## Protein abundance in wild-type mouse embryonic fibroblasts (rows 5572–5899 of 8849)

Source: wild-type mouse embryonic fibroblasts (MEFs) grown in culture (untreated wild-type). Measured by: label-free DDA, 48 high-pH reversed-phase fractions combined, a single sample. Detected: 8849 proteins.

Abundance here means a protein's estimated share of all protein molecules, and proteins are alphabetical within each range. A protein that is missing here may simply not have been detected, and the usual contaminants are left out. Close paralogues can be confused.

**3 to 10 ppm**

| gene | protein |
| --- | --- |
| Aagab | Alpha- and gamma-adaptin-binding protein p34 |
| Abhd2 | Monoacylglycerol lipase ABHD2 |
| Actr6 | Actin-related protein 6 |
| Adarb1 | Double-stranded RNA-specific editase 1 |
| Aktip | AKT-interacting protein |
| Aldh1l1 | Cytosolic 10-formyltetrahydrofolate dehydrogenase |
| Aldh5a1 | Succinate-semialdehyde dehydrogenase, mitochondrial |
| Alg3 | Dol-P-Man:Man(5)GlcNAc(2)-PP-Dol alpha-1,3-mannosyltransferase |
| Amotl1 | Angiomotin-like protein 1 |
| Ankrd27 | Ankyrin repeat domain-containing protein 27 |
| Ano8 | Anoctamin-8 |
| Ap3s2 | AP-3 complex subunit sigma-2 |
| Ap5s1 | AP-5 complex subunit sigma-1 |
| Apobec3 | DNA dC->dU-editing enzyme APOBEC-3 |
| Arc | Activity-regulated cytoskeleton-associated protein |
| Arg1 | Arginase-1 |
| Arhgap21 | Rho GTPase-activating protein 21 |
| Arhgap22 | Rho GTPase-activating protein 22 |
| Arhgap24 | Rho GTPase-activating protein 24 |
| Arl10 | ADP-ribosylation factor-like protein 10 |
| Armcx2 | Armadillo repeat-containing X-linked protein 2 |
| Atg2b | Autophagy-related protein 2 homolog B |
| Atg9a | Autophagy-related protein 9A |
| Atp7a | Copper-transporting ATPase 1 |
| Atp8b2 | Phospholipid-transporting ATPase ID |
| Atp9b | Probable phospholipid-transporting ATPase IIB |
| Braf | Serine/threonine-protein kinase B-raf |
| Brd7 | Bromodomain-containing protein 7 |
| Brd8 | Bromodomain-containing protein 8 |
| Brms1l | Breast cancer metastasis-suppressor 1-like protein |
| Bud23 | 18S rRNA (guanine-N(7))-methyltransferase |
| C1ra/C1rb | Complement C1r-A subcomponent |
| C2cd2l | Phospholipid transfer protein C2CD2L |
| Cbx8 | Chromobox protein homolog 8 |
| Ccna2 | Cyclin-A2 |
| Ccnd3 | G1/S-specific cyclin-D3 |
| Ccnl2 | Cyclin-L2 |
| Cd36 | Platelet glycoprotein 4 |
| Cdca8 | Borealin |
| Cdk13 | Cyclin-dependent kinase 13 |
| Cdk14 | Cyclin-dependent kinase 14 |
| Cdk18 | Cyclin-dependent kinase 18 |
| Cdkal1 | Threonylcarbamoyladenosine tRNA methylthiotransferase |
| Cdr2l | Cerebellar degeneration-related protein 2-like |
| Cdyl | Chromodomain Y-like protein |
| Cemip2 | Cell surface hyaluronidase |
| Cep170b | Centrosomal protein of 170 kDa protein B |
| Champ1 | Chromosome alignment-maintaining phosphoprotein 1 |
| Chek1 | Serine/threonine-protein kinase Chk1 |
| Chic2 | Cysteine-rich hydrophobic domain-containing protein 2 |
| Chka | Choline kinase alpha |
| Cibar1 | CBY1-interacting BAR domain-containing protein 1 |
| Clasrp | CLK4-associating serine/arginine rich protein |
| Clk2 | Dual specificity protein kinase CLK2 |
| Clk3 | Dual specificity protein kinase CLK3 |
| Cnnm3 | Metal transporter CNNM3 |
| Coil | Coilin |
| Col16a1 | Collagen alpha-1(XVI) chain |
| Cox7a2l | Cytochrome c oxidase subunit 7A2-like, mitochondrial |
| Cplx2 | Complexin-2 |
| Crbn | Protein cereblon |
| Cstf2t | Cleavage stimulation factor subunit 2 tau variant |
| Ctsf | Cathepsin F |
| Cutc | Copper homeostasis protein cutC homolog |
| Cxadr | Coxsackievirus and adenovirus receptor homolog |
| Cybb | NADPH oxidase 2 |
| Cyp4f14 | Leukotriene-B4 omega-hydroxylase 3 |
| Cyth1 | Cytohesin-1 |
| Daglb | Diacylglycerol lipase-beta |
| Dgcr6 | Protein DGCR6 |
| Diablo | Diablo IAP-binding mitochondrial protein |
| Dido1 | Death-inducer obliterator 1 |
| Dmxl1 | DmX-like protein 1 |
| Dnlz | DNL-type zinc finger protein |
| Dstyk | Dual serine/threonine and tyrosine protein kinase |
| Dync2li1 | Cytoplasmic dynein 2 light intermediate chain 1 |
| Eef2k | Eukaryotic elongation factor 2 kinase |
| Egln1 | Egl nine homolog 1 |
| Ehmt1 | Histone-lysine N-methyltransferase EHMT1 |
| Fam171a2 | Protein FAM171A2 |
| Fam241a | Uncharacterized protein FAM241A |
| Fam76b | Protein FAM76B |
| Fbxl8 | F-box/LRR-repeat protein 8 |
| Fbxo2 | F-box only protein 2 |
| Fbxo28 | F-box only protein 28 |
| Fdx1 | Adrenodoxin, mitochondrial |
| Fgd3 | FYVE, RhoGEF and PH domain-containing protein 3 |
| Fig4 | Polyphosphoinositide phosphatase |
| Flcn | Folliculin |
| Flt4 | Vascular endothelial growth factor receptor 3 |
| Fnbp1l | Formin-binding protein 1-like |
| Fnbp4 | Formin-binding protein 4 |
| Fnip2 | Folliculin-interacting protein 2 |
| Folr2 | Folate receptor beta |
| Fsd1 | Fibronectin type III and SPRY domain-containing protein 1 |
| Fut8 | Alpha-(1,6)-fucosyltransferase |
| Gabpb1 | GA-binding protein subunit beta-1 |
| Gadd45gip1 | Large ribosomal subunit protein mL64 |
| Gas1 | Growth arrest-specific protein 1 |
| Gfod1 | Glucose-fructose oxidoreductase domain-containing protein 1 |
| Gins3 | DNA replication complex GINS protein PSF3 |
| Gnai1 | Guanine nucleotide-binding protein G(i) subunit alpha-1 |
| Golga1 | Golgin subfamily A member 1 |
| Gorab | RAB6-interacting golgin |
| Gpr89 | Golgi pH regulator |
| Gsta1 | Glutathione S-transferase A1 |
| Gtf2e1 | General transcription factor IIE subunit 1 |
| Haus4 | HAUS augmin-like complex subunit 4 |
| Hdac4 | Histone deacetylase 4 |
| Hif1an | Hypoxia-inducible factor 1-alpha inhibitor |
| Hltf | Helicase-like transcription factor |
| Hyal2 | Hyaluronidase-2 |
| Id1 | DNA-binding protein inhibitor ID-1 |
| Ift20 | Intraflagellar transport protein 20 homolog |
| Il4r | Interleukin-4 receptor subunit alpha |
| Inpp4a | Inositol polyphosphate-4-phosphatase type I A |
| Inpp5f | Phosphatidylinositide phosphatase SAC2 |
| Itga2 | Integrin alpha-2 |
| Itga7 | Integrin alpha-7 |
| Itgb1bp1 | Integrin beta-1-binding protein 1 |
| Itpr1 | Inositol 1,4,5-trisphosphate-gated calcium channel ITPR1 |
| Itsn2 | Intersectin-2 |
| Jund | Transcription factor JunD |
| Kdm5c | Lysine-specific demethylase 5C |
| Kif15 | Kinesin-like protein KIF15 |
| Kif1a | Kinesin-like protein KIF1A |
| Kif21a | Kinesin-like protein KIF21A |
| Lats1 | Serine/threonine-protein kinase LATS1 |
| Lrba | Lipopolysaccharide-responsive and beige-like anchor protein |
| Lrch1 | Leucine-rich repeat and calponin homology domain-containing protein 1 |
| Lrch2 | Leucine-rich repeat and calponin homology domain-containing protein 2 |
| Lrrc1 | Leucine-rich repeat-containing protein 1 |
| Maco1 | Macoilin |
| Manea | Glycoprotein endo-alpha-1,2-mannosidase |
| Map6 | Microtubule-associated protein 6 |
| Mast4 | Microtubule-associated serine/threonine-protein kinase 4 |
| Mat1a | S-adenosylmethionine synthase isoform type-1 |
| Mblac2 | Acyl-coenzyme A thioesterase MBLAC2 |
| Mbtps1 | Membrane-bound transcription factor site-1 protease |
| Mcee | Methylmalonyl-CoA epimerase, mitochondrial |
| Mcm3ap | Germinal-center associated nuclear protein |
| Mcrs1 | Microspherule protein 1 |
| Med10 | Mediator of RNA polymerase II transcription subunit 10 |
| Med12 | Mediator of RNA polymerase II transcription subunit 12 |
| Med7 | Mediator of RNA polymerase II transcription subunit 7 |
| Mef2d | Myocyte-specific enhancer factor 2D |
| Melk | Maternal embryonic leucine zipper kinase |
| Mepce | 7SK snRNA methylphosphate capping enzyme |
| Metap1d | Methionine aminopeptidase 1D, mitochondrial |
| Mfsd8 | Major facilitator superfamily domain-containing protein 8 |
| Mink1 | Misshapen-like kinase 1 |
| Mitd1 | MIT domain-containing protein 1 |
| Mmadhc | Cobalamin trafficking protein CblD |
| Mmp19 | Matrix metalloproteinase-19 |
| Mob3a | MOB kinase activator 3A |
| Mpdz | Multiple PDZ domain protein |
| Mras | Ras-related protein M-Ras |
| Mrm3 | rRNA methyltransferase 3, mitochondrial |
| Mrtfa | Myocardin-related transcription factor A |
| Mtg1 | Mitochondrial ribosome-associated GTPase 1 |
| Mvb12b | Multivesicular body subunit 12B |
| Mycbp2 | E3 ubiquitin-protein ligase MYCBP2 |
| Myo19 | Unconventional myosin-XIX |
| Naa16 | N-alpha-acetyltransferase 16, NatA auxiliary subunit |
| Nanp | N-acylneuraminate-9-phosphatase |
| Nbn | Nibrin |
| Ndfip2 | NEDD4 family-interacting protein 2 |
| Nfatc4 | Nuclear factor of activated T-cells, cytoplasmic 4 |
| Nmnat2 | Nicotinamide/nicotinic acid mononucleotide adenylyltransferase 2 |
| Nol8 | Nucleolar protein 8 |
| Nom1 | Nucleolar MIF4G domain-containing protein 1 |
| Nrbf2 | Nuclear receptor-binding factor 2 |
| Nsun5 | 28S rRNA (cytosine-C(5))-methyltransferase |
| Nuf2 | Kinetochore protein Nuf2 |
| Orc3 | Origin recognition complex subunit 3 |
| Otud5 | OTU domain-containing protein 5 |
| Pabir1 | P2R1A-PPP2R2A-interacting phosphatase regulator 1 |
| Pear1 | Platelet endothelial aggregation receptor 1 |
| Pex16 | Peroxisomal membrane protein PEX16 |
| Pf4 | Platelet factor 4 |
| Pgap1 | GPI inositol-deacylase |
| Pgap2 | Acyltransferase PGAP2 |
| Pgm2l1 | Glucose 1,6-bisphosphate synthase |
| Phka1 | Phosphorylase b kinase regulatory subunit alpha, skeletal muscle isoform |
| Phkg2 | Phosphorylase b kinase gamma catalytic chain, liver/testis isoform |
| Pias1 | E3 SUMO-protein ligase PIAS1 |
| Pld2 | Phospholipase D2 |
| Plk2 | Serine/threonine-protein kinase PLK2 |
| Plscr1 | Phospholipid scramblase 1 |
| Pmepa1 | Protein TMEPAI |
| Polr1h | DNA-directed RNA polymerase I subunit RPA12 |
| Polr3c | DNA-directed RNA polymerase III subunit RPC3 |
| Ppcdc | Phosphopantothenoylcysteine decarboxylase |
| Ppip5k2 | Inositol hexakisphosphate and diphosphoinositol-pentakisphosphate kinase 2 |
| Ppp1r37 | Protein phosphatase 1 regulatory subunit 37 |
| Prkaa2 | 5'-AMP-activated protein kinase catalytic subunit alpha-2 |
| Prkd1 | Serine/threonine-protein kinase D1 |
| Prkg1 | cGMP-dependent protein kinase 1 |
| Prmt6 | Protein arginine N-methyltransferase 6 |
| Pstpip2 | Proline-serine-threonine phosphatase-interacting protein 2 |
| Ptdss2 | Phosphatidylserine synthase 2 |
| Ptpre | Receptor-type tyrosine-protein phosphatase epsilon |
| Ptprg | Receptor-type tyrosine-protein phosphatase gamma |
| Ptprj | Receptor-type tyrosine-protein phosphatase eta |
| Ptprk | Receptor-type tyrosine-protein phosphatase kappa |
| Q922M7 | Ashwin |
| Ralbp1 | RalA-binding protein 1 |
| Ralgapa1 | Ral GTPase-activating protein subunit alpha-1 |
| Ranbp6 | Ran-binding protein 6 |
| Rangrf | Ran guanine nucleotide release factor |
| Rbl1 | Retinoblastoma-like protein 1 |
| Rbsn | Rabenosyn-5 |
| Rcan1 | Calcipressin-1 |
| Rcc1l | RCC1-like G exchanging factor-like protein |
| Rel | Proto-oncogene c-Rel |
| Rftn2 | Raftlin-2 |
| Rgp1 | RAB6A-GEF complex partner protein 2 |
| Rif1 | Telomere-associated protein RIF1 |
| Rit1 | GTP-binding protein Rit1 |
| Rmnd1 | Required for meiotic nuclear division protein 1 homolog |
| Rnf167 | E3 ubiquitin-protein ligase RNF167 |
| Rnpc3 | RNA-binding region-containing protein 3 |
| Rrp1b | Ribosomal RNA processing protein 1 homolog B |
| Rtf2 | Replication termination factor 2 |
| Rtn4ip1 | NAD(P)H oxidoreductase RTN4IP1, mitochondrial |
| Rufy3 | Protein RUFY3 |
| Runx2 | Runt-related transcription factor 2 |
| S1pr2 | Sphingosine 1-phosphate receptor 2 |
| Sbno1 | Protein strawberry notch homolog 1 |
| Scly | Selenocysteine lyase |
| Sdc2 | Syndecan-2 |
| Sdc3 | Syndecan-3 |
| Sdhaf3 | Succinate dehydrogenase assembly factor 3, mitochondrial |
| Selenoi | Ethanolaminephosphotransferase 1 |
| Senp1 | Sentrin-specific protease 1 |
| Sepsecs | O-phosphoseryl-tRNA(Sec) selenium transferase |
| Setdb1 | Histone-lysine N-methyltransferase SETDB1 |
| Sgtb | Small glutamine-rich tetratricopeptide repeat-containing protein beta |
| Sh3bgr | SH3 domain-binding glutamic acid-rich protein |
| Shpk | Sedoheptulokinase |
| Shtn1 | Shootin-1 |
| Sirt6 | NAD-dependent protein deacylase sirtuin-6 |
| Skap2 | Src kinase-associated phosphoprotein 2 |
| Slc20a1 | Sodium-dependent phosphate transporter 1 |
| Slc25a16 | Solute carrier family 25 member 16 |
| Slc25a19 | Mitochondrial thiamine pyrophosphate carrier |
| Slc25a36 | Solute carrier family 25 member 36 |
| Slc30a4 | Probable proton-coupled zinc antiporter SLC30A4 |
| Slc35b3 | Adenosine 3'-phospho 5'-phosphosulfate transporter 2 |
| Slc38a9 | Neutral amino acid transporter 9 |
| Slc39a13 | Zinc transporter ZIP13 |
| Slc4a2 | Anion exchange protein 2 |
| Slc7a6os | Probable RNA polymerase II nuclear localization protein SLC7A6OS |
| Smcr8 | Guanine nucleotide exchange protein SMCR8 |
| Smg1 | Serine/threonine-protein kinase SMG1 |
| Smug1 | Single-strand selective monofunctional uracil DNA glycosylase |
| Snupn | Snurportin-1 |
| Snx24 | Sorting nexin-24 |
| Sos1 | Son of sevenless homolog 1 |
| Spc24 | Kinetochore protein Spc24 |
| Srbd1 | S1 RNA-binding domain-containing protein 1 |
| Ssbp3/Ssbp2 | Single-stranded DNA-binding protein 3 |
| Stag1 | Cohesin subunit SA-1 |
| Stard3 | StAR-related lipid transfer protein 3 |
| Stard7 | StAR-related lipid transfer protein 7, mitochondrial |
| Strada | STE20-related kinase adapter protein alpha |
| Sugp1 | SURP and G-patch domain-containing protein 1 |
| Synj1 | Synaptojanin-1 |
| Synj2 | Synaptojanin-2 |
| Tars3 | Threonine--tRNA ligase 2, cytoplasmic |
| Tbc1d20 | TBC1 domain family member 20 |
| Tbc1d22a | TBC1 domain family member 22A |
| Tbc1d24 | TBC1 domain family member 24 |
| Tbc1d32 | Protein broad-minded |
| Tbx15 | T-box transcription factor TBX15 |
| Tdrd7 | Tudor domain-containing protein 7 |
| Ten1 | CST complex subunit TEN1 |
| Tgoln1/Tgoln2 | Trans-Golgi network integral membrane protein 1 |
| Thbs3 | Thrombospondin-3 |
| Timm10b | Mitochondrial import inner membrane translocase subunit Tim10 B |
| Tm7sf3 | Transmembrane 7 superfamily member 3 |
| Tmem101 | Transmembrane protein 101 |
| Tmem126b | Complex I assembly factor TMEM126B, mitochondrial |
| Tmem129 | E3 ubiquitin-protein ligase TM129 |
| Tmem164 | Transmembrane protein 164 |
| Tmem267 | Transmembrane protein 267 |
| Tmem41a | Transmembrane protein 41A |
| Tmub2 | Transmembrane and ubiquitin-like domain-containing protein 2 |
| Tnfrsf1a | Tumor necrosis factor receptor superfamily member 1A |
| Tnip1 | TNFAIP3-interacting protein 1 |
| Tpst1 | Protein-tyrosine sulfotransferase 1 |
| Traf2 | TNF receptor-associated factor 2 |
| Trpc1 | Short transient receptor potential channel 1 |
| Tspan14 | Tetraspanin-14 |
| Tsr3 | 18S rRNA aminocarboxypropyltransferase |
| Ttc28 | Tetratricopeptide repeat protein 28 |
| Ttc38 | Tetratricopeptide repeat protein 38 |
| Tysnd1 | Peroxisomal leader peptide-processing protease |
| Ube2j2 | Ubiquitin-conjugating enzyme E2 J2 |
| Unc119 | Protein unc-119 homolog A |
| Usp38 | Ubiquitin carboxyl-terminal hydrolase 38 |
| Usp40 | Ubiquitin carboxyl-terminal hydrolase 40 |
| Vars2 | Valine--tRNA ligase, mitochondrial |
| Vav1 | Proto-oncogene vav |
| Was | Actin nucleation-promoting factor WAS |
| Wasf1 | Actin-binding protein WASF1 |
| Wbp4 | WW domain-binding protein 4 |
| Wdr33 | pre-mRNA 3' end processing protein WDR33 |
| Wdr73 | Integrator complex assembly factor WDR73 |
| Wdtc1 | WD and tetratricopeptide repeats protein 1 |
| Xpnpep3 | Xaa-Pro aminopeptidase 3 |
| Xylt2 | Xylosyltransferase 2 |
| Zcrb1 | Zinc finger CCHC-type and RNA-binding motif-containing protein 1 |
| Zdhhc3 | Palmitoyltransferase ZDHHC3 |
| Zfand2a | AN1-type zinc finger protein 2A |
| Zfp36l1 | mRNA decay activator protein ZFP36L1 |
| Zfyve16 | Zinc finger FYVE domain-containing protein 16 |
| Zgpat | Zinc finger CCCH-type with G patch domain-containing protein |
| Zmat3 | Zinc finger matrin-type protein 3 |
| Zmiz1 | Zinc finger MIZ domain-containing protein 1 |
| Zmym2 | Zinc finger MYM-type protein 2 |
| Zmym4 | Zinc finger MYM-type protein 4 |
| Znf22 | Zinc finger protein 22 |
| Znf280c | Zinc finger protein 280C |
| Znf503 | Zinc finger protein 503 |
| Znf629 | Zinc finger protein 629 |
| Znf768 | Zinc finger protein 768 |
| Znhit2 | Zinc finger HIT domain-containing protein 2 |